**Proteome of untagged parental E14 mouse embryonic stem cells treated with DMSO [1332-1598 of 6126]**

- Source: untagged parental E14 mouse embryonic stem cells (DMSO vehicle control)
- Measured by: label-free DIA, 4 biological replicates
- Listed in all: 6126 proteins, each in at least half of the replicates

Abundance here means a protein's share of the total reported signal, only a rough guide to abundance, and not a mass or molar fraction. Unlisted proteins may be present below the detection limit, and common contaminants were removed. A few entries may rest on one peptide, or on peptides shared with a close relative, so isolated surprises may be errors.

Rad21 (Double-strand-break repair protein rad21 homolog): 73 ppm; Cks1b (Cyclin-dependent kinases regulatory subunit 1): 73 ppm; Rap1a/Rap1b (Ras-related protein Rap-1A): 73 ppm; Rfc2 (Replication factor C subunit 2): 73 ppm; Ppan (Suppressor of SWI4 1 homolog): 73 ppm; Diaph1 (Protein diaphanous homolog 1): 73 ppm; Mrps16 (Small ribosomal subunit protein bS16m): 73 ppm; Gps1 (COP9 signalosome complex subunit 1): 73 ppm; Ap2m1 (AP-2 complex subunit mu): 73 ppm; Raver1 (Ribonucleoprotein PTB-binding 1): 73 ppm; Aldh18a1 (Delta-1-pyrroline-5-carboxylate synthase): 72 ppm; Msto1 (Protein misato homolog 1): 72 ppm; Gpt2 (Alanine aminotransferase 2): 72 ppm; Lrrc40 (Leucine-rich repeat-containing protein 40): 72 ppm; Cfl2 (Cofilin-2): 72 ppm; Prickle2 (Prickle-like protein 2): 72 ppm; Heatr3 (HEAT repeat-containing protein 3): 72 ppm; Llgl2 (LLGL scribble cell polarity complex component 2): 72 ppm; Rpa1 (Replication protein A 70 kDa DNA-binding subunit): 72 ppm.
Dhx33 (ATP-dependent RNA helicase DHX33): 72 ppm; Pou5f1 (POU domain, class 5, transcription factor 1): 72 ppm; Pycr3 (Pyrroline-5-carboxylate reductase 3): 72 ppm; Psmb4 (Proteasome subunit beta type-4): 71 ppm; Tjp3/Tjp2 (Tight junction protein ZO-3): 71 ppm; Hibadh (3-hydroxyisobutyrate dehydrogenase, mitochondrial): 71 ppm; Slc25a1 (Tricarboxylate transport protein, mitochondrial): 71 ppm; Sec13 (Protein SEC13 homolog): 71 ppm; Senp3 (Sentrin-specific protease 3): 71 ppm; Ehd1 (EH domain-containing protein 1): 71 ppm; Pin1 (Peptidyl-prolyl cis-trans isomerase NIMA-interacting 1): 71 ppm; Nup62 (Nuclear pore glycoprotein p62): 71 ppm; Rrbp1 (Ribosome-binding protein 1): 71 ppm; Cops8 (COP9 signalosome complex subunit 8): 71 ppm; Psme2 (Proteasome activator complex subunit 2): 71 ppm; Cpsf4 (Cleavage and polyadenylation specificity factor subunit 4): 71 ppm; Arl8a/Arl8b (ADP-ribosylation factor-like protein 8A): 71 ppm; Wdhd1 (WD repeat and HMG-box DNA-binding protein 1): 71 ppm; Rfc3 (Replication factor C subunit 3): 71 ppm.
Sox2 (Transcription factor SOX-2): 71 ppm; Psrc1 (Proline/serine-rich coiled-coil protein 1): 70 ppm; Scp2 (Sterol carrier protein 2): 70 ppm; Baz1b (Tyrosine-protein kinase BAZ1B): 70 ppm; Ncapd2 (Condensin complex subunit 1): 70 ppm; Kifc1 (Kinesin-like protein KIFC1): 70 ppm; Map2k1 (Dual specificity mitogen-activated protein kinase kinase 1): 70 ppm; Sco1 (Protein SCO1 homolog, mitochondrial): 70 ppm; Nol10 (Nucleolar protein 10): 70 ppm; Nmt2 (Glycylpeptide N-tetradecanoyltransferase 2): 70 ppm; Dctpp1 (dCTP pyrophosphatase 1): 70 ppm; Abracl (Costars family protein ABRACL): 70 ppm; Txlna (Alpha-taxilin): 70 ppm; Dlg1 (Disks large homolog 1): 70 ppm; Dst (Dystonin): 70 ppm; Pou2f1/Pou2f3 (POU domain, class 2, transcription factor 1): 70 ppm; Dnm2/Dnm3 (Dynamin-2): 70 ppm; Rbm22 (Pre-mRNA-splicing factor RBM22): 70 ppm; Ubr5 (E3 ubiquitin-protein ligase UBR5): 69 ppm.
Polr1c (DNA-directed RNA polymerases I and III subunit RPAC1): 69 ppm; Zc3h18 (Zinc finger CCCH domain-containing protein 18): 69 ppm; Fcf1 (rRNA-processing protein FCF1 homolog): 69 ppm; Nfrkb (Nuclear factor related to kappa-B-binding protein): 69 ppm; Lyar (Cell growth-regulating nucleolar protein): 69 ppm; Pacsin2 (Protein kinase C and casein kinase substrate in neurons protein 2): 69 ppm; Usp9x (Ubiquitin carboxyl-terminal hydrolase 9X): 69 ppm; Dcakd (Dephospho-CoA kinase domain-containing protein): 69 ppm; Psmf1 (Proteasome inhibitor PI31 subunit): 69 ppm; Wtap (Pre-mRNA-splicing regulator WTAP): 69 ppm; Myh10/Myh9 (Myosin-10): 69 ppm; Cpsf1 (Cleavage and polyadenylation specificity factor subunit 1): 69 ppm; Trip10 (Cdc42-interacting protein 4): 69 ppm; Glyr1 (Cytokine-like nuclear factor N-PAC): 68 ppm; Bcap31 (B-cell receptor-associated protein 31): 68 ppm; Plp2 (Proteolipid protein 2): 68 ppm; Pold3 (DNA polymerase delta subunit 3): 68 ppm; Cnot2 (CCR4-NOT transcription complex subunit 2): 68 ppm; Sec31a (Protein transport protein Sec31A): 68 ppm.
Mrps5 (Small ribosomal subunit protein uS5m): 68 ppm; Arcn1 (Coatomer subunit delta): 68 ppm; Farsa (Phenylalanine--tRNA ligase alpha subunit): 68 ppm; Selenoh (Selenoprotein H): 68 ppm; Tagln3/Tagln2 (Transgelin-3): 68 ppm; Nup88 (Nuclear pore complex protein Nup88): 68 ppm; Rab10 (Ras-related protein Rab-10): 68 ppm; Csnk1a1 (Casein kinase I isoform alpha): 68 ppm; Cops4 (COP9 signalosome complex subunit 4): 68 ppm; Dync1li1 (Cytoplasmic dynein 1 light intermediate chain 1): 68 ppm; Sec23b (Protein transport protein Sec23B): 68 ppm; Ap2b1 (AP-2 complex subunit beta): 68 ppm; Q9D937 (Uncharacterized protein C11orf98 homolog): 68 ppm; Mrpl50 (Large ribosomal subunit protein mL50): 67 ppm; Mphosph10 (U3 small nucleolar ribonucleoprotein protein MPP10): 67 ppm; Manf (Mesencephalic astrocyte-derived neurotrophic factor): 67 ppm; Dido1 (Death-inducer obliterator 1): 67 ppm; Bzw2 (eIF5-mimic protein 1): 67 ppm; Cotl1 (Coactosin-like protein): 67 ppm.
Eif3h (Eukaryotic translation initiation factor 3 subunit H): 67 ppm; Hexim2 (Protein HEXIM2): 67 ppm; Get3 (ATPase GET3): 67 ppm; Atad5 (ATPase family AAA domain-containing protein 5): 67 ppm; Rabif (Guanine nucleotide exchange factor MSS4): 67 ppm; Pum2/Pum1 (Pumilio homolog 2): 67 ppm; Chmp4c (Charged multivesicular body protein 4c): 67 ppm; Capza2 (F-actin-capping protein subunit alpha-2): 66 ppm; Ndufb1 (NADH dehydrogenase [ubiquinone] 1 beta subcomplex subunit 1): 66 ppm; Rcl1 (RNA 3'-terminal phosphate cyclase-like protein): 66 ppm; Pklr (Pyruvate kinase PKLR): 66 ppm; Hmgn2 (Non-histone chromosomal protein HMG-17): 66 ppm; Huwe1 (E3 ubiquitin-protein ligase HUWE1): 66 ppm; Ccna2 (Cyclin-A2): 66 ppm; Bcas2 (Pre-mRNA-splicing factor SPF27): 66 ppm; Prkar1a (cAMP-dependent protein kinase type I-alpha regulatory subunit): 66 ppm; Rad23a/Rad23b (UV excision repair protein RAD23 homolog A): 66 ppm; Cstf2t (Cleavage stimulation factor subunit 2 tau variant): 66 ppm; Grb2 (Growth factor receptor-bound protein 2): 66 ppm.
Sec16a (Protein transport protein Sec16A): 66 ppm; Wars1 (Tryptophan--tRNA ligase, cytoplasmic): 66 ppm; Morf4l2 (Mortality factor 4-like protein 2): 65 ppm; Atp6v1g1 (V-type proton ATPase subunit G 1): 65 ppm; Ndufb4 (NADH dehydrogenase [ubiquinone] 1 beta subcomplex subunit 4): 65 ppm; Surf6 (Surfeit locus protein 6): 65 ppm; Wdr77 (Methylosome protein WDR77): 65 ppm; Cldn4 (Claudin-4): 65 ppm; Add1 (Alpha-adducin): 65 ppm; Tmem43 (Transmembrane protein 43): 65 ppm; Fip1l1 (Pre-mRNA 3'-end-processing factor FIP1): 65 ppm; Tomm34 (Mitochondrial import receptor subunit TOM34): 65 ppm; Twf1 (Twinfilin-1): 65 ppm; Eif2b4 (Translation initiation factor eIF2B subunit delta): 65 ppm; Gtf2f2 (General transcription factor IIF subunit 2): 65 ppm; Nudcd3 (NudC domain-containing protein 3): 65 ppm; Plcb3 (1-phosphatidylinositol 4,5-bisphosphate phosphodiesterase beta-3): 65 ppm; Wdtc1 (WD and tetratricopeptide repeats protein 1): 65 ppm; Necap1 (Adaptin ear-binding coat-associated protein 1): 65 ppm.
Ndufa6 (NADH dehydrogenase [ubiquinone] 1 alpha subcomplex subunit 6): 65 ppm; Creb1 (Cyclic AMP-responsive element-binding protein 1): 65 ppm; Taf7 (Transcription initiation factor TFIID subunit 7): 65 ppm; Mrps34 (Small ribosomal subunit protein mS34): 65 ppm; Arhgef1 (Rho guanine nucleotide exchange factor 1): 65 ppm; Sfswap (Splicing factor, suppressor of white-apricot homolog): 64 ppm; S100a13 (Protein S100-A13): 64 ppm; Pls3 (Plastin-3): 64 ppm; Gpd2 (Glycerol-3-phosphate dehydrogenase, mitochondrial): 64 ppm; Oga (Protein O-GlcNAcase): 64 ppm; Ndrg1 (Protein NDRG1): 64 ppm; Utp14a (U3 small nucleolar RNA-associated protein 14 homolog A): 64 ppm; Pum3 (Pumilio homolog 3): 64 ppm; Cluh (Clustered mitochondria protein homolog): 64 ppm; Gigyf2 (GRB10-interacting GYF protein 2): 64 ppm; Gga2 (ADP-ribosylation factor-binding protein GGA2): 64 ppm; Plekha7 (Pleckstrin homology domain-containing family A member 7): 64 ppm; Pcnt (Pericentrin): 64 ppm; Sbno1 (Protein strawberry notch homolog 1): 64 ppm.
Smarcd1 (SWI/SNF-related matrix-associated actin-dependent regulator of chromatin subfamily D member 1): 64 ppm; Mrpl43 (Large ribosomal subunit protein mL43): 64 ppm; Ubqln2 (Ubiquilin-2): 64 ppm; Pak2 (Serine/threonine-protein kinase PAK 2): 64 ppm; Tmod3 (Tropomodulin-3): 64 ppm; Mia2 (Melanoma inhibitory activity protein 2): 64 ppm; Hadha (Trifunctional enzyme subunit alpha, mitochondrial): 64 ppm; Smarcb1 (SWI/SNF-related matrix-associated actin-dependent regulator of chromatin subfamily B member 1): 64 ppm; Dpf2 (Zinc finger protein ubi-d4): 64 ppm; Dhodh (Dihydroorotate dehydrogenase (quinone), mitochondrial): 63 ppm; Aldh7a1 (Alpha-aminoadipic semialdehyde dehydrogenase): 63 ppm; Polr2b (DNA-directed RNA polymerase II subunit RPB2): 63 ppm; Napa (Alpha-soluble NSF attachment protein): 63 ppm; Rbm34 (RNA-binding protein 34): 63 ppm; Nsmce2 (E3 SUMO-protein ligase NSE2): 63 ppm; Prdx5 (Peroxiredoxin-5, mitochondrial): 63 ppm; Myof (Myoferlin): 63 ppm; Anp32e (Acidic leucine-rich nuclear phosphoprotein 32 family member E): 63 ppm; Septin2 (Septin-2): 63 ppm.
Ndufb11 (NADH dehydrogenase [ubiquinone] 1 beta subcomplex subunit 11, mitochondrial): 63 ppm; Zfr (Zinc finger RNA-binding protein): 63 ppm; Timeless (Protein timeless homolog): 63 ppm; Dhx36 (ATP-dependent DNA/RNA helicase DHX36): 63 ppm; Aspscr1 (Tether containing UBX domain for GLUT4): 63 ppm; Eny2 (Transcription and mRNA export factor ENY2): 63 ppm; Gatd3 (Glutamine amidotransferase-like class 1 domain-containing protein 3, mitochondrial): 62 ppm; Seh1l (Nucleoporin SEH1): 62 ppm; Eif3l (Eukaryotic translation initiation factor 3 subunit L): 62 ppm; Ndufa7 (NADH dehydrogenase [ubiquinone] 1 alpha subcomplex subunit 7): 62 ppm; H1-3 (Histone H1.3): 62 ppm; Glg1 (Golgi apparatus protein 1): 62 ppm; Klf5 (Krueppel-like factor 5): 62 ppm; Mycbp (c-Myc-binding protein): 62 ppm; Dnajb6 (DnaJ homolog subfamily B member 6): 62 ppm; Pdcd2 (Programmed cell death protein 2): 62 ppm; Psma3 (Proteasome subunit alpha type-3): 62 ppm; Lta4h (Leukotriene A-4 hydrolase): 62 ppm; Smarca4 (SWI/SNF-related matrix-associated actin-dependent regulator of chromatin subfamily A member 4): 62 ppm.
Polr1g (DNA-directed RNA polymerase I subunit RPA34): 62 ppm; Acp6 (Lysophosphatidic acid phosphatase type 6): 62 ppm; Cdk12 (Cyclin-dependent kinase 12): 61 ppm; Drap1 (Dr1-associated corepressor): 61 ppm; Tubb6/Tubb3 (Tubulin beta-6 chain): 61 ppm; Mrpl51 (Large ribosomal subunit protein mL51): 61 ppm; Rnaseh2c (Ribonuclease H2 subunit C): 61 ppm; Nmral1 (NmrA-like family domain-containing protein 1): 61 ppm; Aldh4a1 (Delta-1-pyrroline-5-carboxylate dehydrogenase, mitochondrial): 61 ppm; Plrg1 (Pleiotropic regulator 1): 61 ppm; Mphosph8 (M-phase phosphoprotein 8): 61 ppm; Gins4 (DNA replication complex GINS protein SLD5): 61 ppm; Tfpt (TCF3 fusion partner homolog): 61 ppm; Arhgap21 (Rho GTPase-activating protein 21): 61 ppm; Hccs (Holocytochrome c-type synthase): 60 ppm; Zmym4 (Zinc finger MYM-type protein 4): 60 ppm; Dock6 (Dedicator of cytokinesis protein 6): 60 ppm; Med25 (Mediator of RNA polymerase II transcription subunit 25): 60 ppm; Mydgf (Myeloid-derived growth factor): 60 ppm.
Atrx (Transcriptional regulator ATRX): 60 ppm; Usp19 (Ubiquitin carboxyl-terminal hydrolase 19): 60 ppm; Arhgap17 (Rho GTPase-activating protein 17): 60 ppm; Cpsf3 (Cleavage and polyadenylation specificity factor subunit 3): 60 ppm; Gatad2b (Transcriptional repressor p66-beta): 60 ppm; Llph (Protein LLP homolog): 60 ppm; Strap (Serine-threonine kinase receptor-associated protein): 60 ppm; Dnajb11 (DnaJ homolog subfamily B member 11): 60 ppm; Lsg1 (Large subunit GTPase 1 homolog): 60 ppm; Xrcc6 (X-ray repair cross-complementing protein 6): 60 ppm; Nfatc2ip (NFATC2-interacting protein): 60 ppm; Zc3h11a (Zinc finger CCCH domain-containing protein 11A): 60 ppm; Rbm26 (RNA-binding protein 26): 60 ppm; Slc2a1 (Solute carrier family 2, facilitated glucose transporter member 1): 60 ppm; Lamtor5 (Ragulator complex protein LAMTOR5): 60 ppm; Sec62 (Translocation protein SEC62): 59 ppm; Ctsd (Cathepsin D): 59 ppm; Impa2 (Inositol monophosphatase 2): 59 ppm; Ero1a (ERO1-like protein alpha): 59 ppm.
Gclc (Glutamate--cysteine ligase catalytic subunit): 59 ppm; Ckap2 (Cytoskeleton-associated protein 2): 59 ppm; Arpc5l (Actin-related protein 2/3 complex subunit 5-like protein): 59 ppm; Ddx24 (ATP-dependent RNA helicase DDX24): 59 ppm; Gcat (2-amino-3-ketobutyrate coenzyme A ligase, mitochondrial): 59 ppm; Echdc2 (Enoyl-CoA hydratase domain-containing protein 2, mitochondrial): 59 ppm; Orc6 (Origin recognition complex subunit 6): 59 ppm; Mrps26 (Small ribosomal subunit protein mS26): 59 ppm; Ccdc43 (Coiled-coil domain-containing protein 43): 59 ppm; Acads (Short-chain specific acyl-CoA dehydrogenase, mitochondrial): 59 ppm; Akr1e2 (1,5-anhydro-D-fructose reductase): 59 ppm; Ak1 (Adenylate kinase isoenzyme 1): 59 ppm; Tsr1 (Pre-rRNA-processing protein TSR1 homolog): 59 ppm; Prc1 (Protein regulator of cytokinesis 1): 59 ppm; Pitrm1 (Presequence protease, mitochondrial): 59 ppm; Carm1 (Histone-arginine methyltransferase CARM1): 59 ppm; Por (NADPH--cytochrome P450 reductase): 58 ppm; Pabpn1 (Polyadenylate-binding protein 2): 58 ppm; Itpa (Inosine triphosphate pyrophosphatase): 58 ppm.
Pmvk (Phosphomevalonate kinase): 58 ppm; Znf280c (Zinc finger protein 280C): 58 ppm; Faf1 (FAS-associated factor 1): 58 ppm; Htatsf1 (17S U2 SnRNP complex component HTATSF1): 58 ppm; Galk1 (Galactokinase): 58 ppm; Znf593 (Zinc finger protein 593): 58 ppm; Lsm12 (Protein LSM12): 58 ppm; Arpc1b (Actin-related protein 2/3 complex subunit 1B): 58 ppm; Mrps14 (Small ribosomal subunit protein uS14m): 58 ppm; Zc3h12c (Probable ribonuclease ZC3H12C): 58 ppm; Noc2l (Nucleolar complex protein 2 homolog): 58 ppm; Kif2c (Kinesin-like protein KIF2C): 58 ppm; Ndufv2 (NADH dehydrogenase [ubiquinone] flavoprotein 2, mitochondrial): 58 ppm; Exosc6 (Exosome complex component MTR3): 58 ppm; Lgals1 (Galectin-1): 58 ppm; Nanog (Homeobox protein NANOG): 58 ppm; Pura (Transcriptional activator protein Pur-alpha): 58 ppm; Usp48 (Ubiquitin carboxyl-terminal hydrolase 48): 58 ppm; Nufip2 (FMR1-interacting protein NUFIP2): 57 ppm.
Cdk4 (Cyclin-dependent kinase 4): 57 ppm.